Title: Mus musculus Ophn1, Oligophrenin-1

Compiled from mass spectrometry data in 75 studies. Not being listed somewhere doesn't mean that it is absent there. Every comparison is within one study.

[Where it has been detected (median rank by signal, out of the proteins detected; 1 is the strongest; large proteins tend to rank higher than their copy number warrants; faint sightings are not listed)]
- primary neurons; #2800 of 9200 (1 study)
- thalamus; #2800 of 8800 (1 study)
- preosteoclasts; #2300 of 5600 (1 study)
- cerebral cortex; #2900 of 6800 (6 studies, 2000 to 3900)
- cultured microglia; #3000 of 7000 (1 study)
- prefrontal cortex; #2800 of 6200 (3 studies, 2800 to 3300)
- cortical neurons; #3200 of 7700 (2 studies, 1900 to 4500)
- embryo head; #3200 of 7400 (1 study)
- hippocampus; #3200 of 6700 (11 studies, middle half 2600 to 3700)
- striatum; #3400 of 7200 (4 studies, 1900 to 4000)
- brain; #3300 of 6800 (14 studies, middle half 2800 to 3800)
- cortex; #3300 of 6700 (1 study)
- cortical neurons (Mus musculus with West Nile virus); #2900 of 4800 (1 study)
- microglia; #3500 of 6700 (6 studies, 1500 to 5400)
- forebrain; #3900 of 7600 (1 study)
- retina; #3900 of 7300 (1 study)
- cerebellum; #3600 of 6000 (3 studies, 3400 to 4100)
- spinal cord macrophages; #4300 of 8400 (1 study)
- midbrain; #3300 of 5100 (1 study)
- liver; #5300 of 11000 (1 study)
- kidney; #5400 of 11000 (1 study)
- dorsal root ganglion; #5000 of 8800 (2 studies, 4800 to 5100)
- bone marrow-derived macrophages; #4800 of 7800 (3 studies, 3400 to 5300)
- anterior presomitic mesoderm; #4900 of 7800 (1 study)
- posterior presomitic mesoderm; #4900 of 7800 (1 study)
- somites; #5000 of 7800 (1 study)
- subcutaneous adipose tissue; #5300 of 8700 (1 study)
- visceral adipose tissue; #5300 of 8700 (1 study)
- B16-F10 cells; #4900 of 7400 (1 study)
- glomeruli; #5800 of 9700 (1 study)
- lung; #6300 of 9700 (1 study)

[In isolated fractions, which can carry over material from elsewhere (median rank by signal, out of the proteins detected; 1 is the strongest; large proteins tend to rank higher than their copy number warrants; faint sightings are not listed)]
- cerebral cortex, synaptoneurosomes; #1900 of 8600 (1 study)
- cerebral cortex, synaptosomes; #2200 of 8100 (1 study)

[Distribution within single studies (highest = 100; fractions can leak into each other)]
- cultured microglia 100, microglia 36, BV-2 cells 6
- brain 100, liver 37, kidney 35
- dorsal spinal cord 100, sciatic nerve 32, dorsal root ganglion 31

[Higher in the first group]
- anti-GPIbalpha platelet depletion vs isotype antibody control, both with tunicamycin — liver of tunicamycin-treated C57BL/6 mice — 6.3x (n=6)
- E15.5 vs E14 — neocortex lysate of CD-1 mice — 1.6x (n=3)
- retinoic acid (36 h) vs untreated — in vitro cultured undifferentiated spermatogonia from mouse testis — 1.4x (n=3)

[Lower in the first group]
- wild-type C. rodentium-attached cells (6 dpi) vs uninfected — EpCAM+ colonic epithelial cells sorted from distal colon of C57BL/6 mice — 1.5x (n=3)
- CRM12 C. rodentium-attached cells (6 dpi) vs uninfected — EpCAM+ colonic epithelial cells sorted from distal colon of C57BL/6 mice — 1.5x (n=3)
- medium from Atg7 knockout adipocytes vs medium from wild type adipocytes, both on high-fat diet — medium conditioned for 24 h by gonadal white adipose tissue adipocytes from high-fat-diet-fed mice — 1.9x (n=4)
- wild-type Citrobacter rodentium infection vs uninfected — intestinal epithelial cells isolated from the colon of mice — 1.6x (n=2)
- Ndufs4 knockout vs non-targeting control — allograft tumors of mouse melanoma cells grown in C57BL/6 mice — 1.4x (n=4)
- APP NL-G-F knock-in vs wild type, 12 months old — CD11b-positive microglia isolated from cerebrum of mice — 2x (n=3)
- RANKL vs no RANKL, both with M-CSF and arginine — preosteoclasts derived from mouse bone marrow cells cultured with M-CSF — 1.7x (n=4)

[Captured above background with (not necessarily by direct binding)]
- gamma1-COP-ultraID pull-down vs Ago2-ultraID pull-down, mock-treated — streptavidin pull-downs from mouse P19 cells expressing gamma1-COP-ultraID vs streptavidin pull-downs from mouse P19 cells expressing ultraID-Ago2 — quantified only in gamma1-COP mock (n=3)

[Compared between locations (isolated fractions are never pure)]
- dorsal spinal cord vs dorsal root ganglia — Mus musculus — 3.2x higher (n=6)
- kidney vs brain — Mus musculus — 2.9x lower (n=2)
- liver vs brain — Mus musculus — 2.7x lower (n=2)

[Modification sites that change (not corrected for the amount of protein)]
- S606 phosphorylation (Q99J31): high KCl (56 mM, 5 min) vs low KCl (5.6 mM, 5 min) — cultured hippocampal neurons from mouse embryos (DIV21) — 1.7x higher (n=4)
- S606 phosphorylation (Q99J31): pilocarpine-induced status epilepticus vs mock treatment, both 4 h after, diazepam given to both — hippocampus of adult male C57BL/6N mice — 1.4x lower (n=4)
- S652 phosphorylation (Q99J31): high KCl (56 mM, 5 min) vs low KCl (5.6 mM, 5 min) — cultured hippocampal neurons from mouse embryos (DIV21) — 1.7x lower (n=4)
- S792 phosphorylation (Q99J31): TrkC D240A;D242A knock-in vs wild type — hippocampus of 4-week-old mice — 1.4x higher (n=4)
- T736 phosphorylation (Q99J31): dexamethasone vs untreated, both insulin-stimulated — mouse 3T3-L1 adipocytes differentiated in culture — 3.4x lower (n=4)
- T736 phosphorylation (Q99J31): dexamethasone vs untreated, both unstimulated — mouse 3T3-L1 adipocytes differentiated in culture — 3.6x lower (n=4)
- T736 phosphorylation (Q99J31): HBSS starvation (1 h) vs fed DMEM, in ULK1-re-expressing cells — ULK1/ULK2 double knockout mouse embryonic fibroblasts — 2.9x higher (n=5)
- Y370 phosphotyrosine (Q99J31): Fgfr2 lacking exon 18 vs full-length Fgfr2 — mouse NMuMG mammary epithelial cells stably expressing the indicated construct — 1.8x higher (n=3)